## PA4631 NAD-dependent epimerase/dehydratase domain-containing protein in Pseudomonas aeruginosa

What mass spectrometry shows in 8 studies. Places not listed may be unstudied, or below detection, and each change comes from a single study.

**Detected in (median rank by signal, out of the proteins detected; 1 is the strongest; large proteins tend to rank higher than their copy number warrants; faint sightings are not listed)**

* cultured cells (Pseudomonas aeruginosa with Pseudomonas phage phiKZ): no. 1500 of 3300 (1 study)
* cultured cells (Pseudomonas aeruginosa with Pseudomonas phage WCHPA-P1): no. 1600 of 3400 (1 study)
* cultured cells: no. 1700 of 3300 (7 studies, 880 to 2100)